**Schizosaccharomyces pombe tup11 (Transcriptional repressor tup11) [Q09715]**

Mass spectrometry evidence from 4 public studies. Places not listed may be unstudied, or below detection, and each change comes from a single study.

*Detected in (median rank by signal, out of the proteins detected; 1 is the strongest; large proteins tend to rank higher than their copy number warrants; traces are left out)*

  cultured cells; no. 890 of 2400 (3 studies, 840 to 1600)

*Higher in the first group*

  phosphate starvation for 12 h vs phosphate-replete medium, in culture medium of Schizosaccharomyces pombe cells grown in defined synthetic medium for 12 h: 2-fold (n=3)

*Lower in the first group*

  thiamine (6 h, slp1 repression) vs 0 h, in fission yeast p41-nmt1:slp1 cells grown in EMM: 1.5-fold (n=4)